**PPP1R9B Protein phosphatase 1 regulatory subunit 9B in Macaca fascicularis [A0A2K5WX32]**

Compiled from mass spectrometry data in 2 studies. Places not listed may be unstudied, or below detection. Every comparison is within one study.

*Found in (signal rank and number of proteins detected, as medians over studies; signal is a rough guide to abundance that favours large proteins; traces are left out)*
cerebral cortex; rank 1200 of 5300 (1 study)
spinal cord; rank 2400 of 5200 (1 study)

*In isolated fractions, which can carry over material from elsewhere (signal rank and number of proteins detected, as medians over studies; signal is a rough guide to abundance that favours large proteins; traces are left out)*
cerebral cortex, synaptosomes; rank 1100 of 7900 (1 study)